**Biotin carboxylase (EC 6.3.4.14) (Acetyl-coenzyme A carboxylase biotin carboxylase subunit A) (BT_1449) in Bacteroides thetaiotaomicron [Q8A7S5]**

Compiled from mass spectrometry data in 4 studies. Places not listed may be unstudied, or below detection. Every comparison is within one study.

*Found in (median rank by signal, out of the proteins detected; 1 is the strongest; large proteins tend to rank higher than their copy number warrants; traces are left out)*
cultured cells (Bacteroides thetaiotaomicron with Agathobacter rectalis)  rank 800 of 2000 (1 study)
cultured cells  rank 970 of 2000 (3 studies, 190 to 1000)

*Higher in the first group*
Bacteroides thetaiotaomicron VPI-5482 cultures in minimal medium; egg-white protein vs glucose as sole carbon source: 11x (n=3)
Bacteroides thetaiotaomicron VPI-5482 cultures in minimal medium; mucin vs glucose as sole carbon source: 11x (n=3)
Bacteroides thetaiotaomicron VPI-5482 cultures in minimal medium; soy protein vs glucose as sole carbon source: 9.7x (n=3)
Bacteroides thetaiotaomicron VPI-5482 cultures in minimal medium; yeast protein vs glucose as sole carbon source: 4.1x (n=3)
Bacteroides thetaiotaomicron VPI-5482 cultures in minimal medium; egg-white protein vs yeast protein as sole carbon source: 2.7x (n=4)
whole cells of Bacteroides thetaiotaomicron VPI-5482; BT1221 (G6PDH) deletion vs wild type: 2.3x (n=6)
whole cells of Bacteroides thetaiotaomicron VPI-5482; rokA (glucokinase) deletion vs wild type: 4.4x (n=5)
whole cells of Bacteroides thetaiotaomicron VPI-5482; rokA deletion in ppGpp0 background vs ppGpp0 alone: 3.7x (n=6)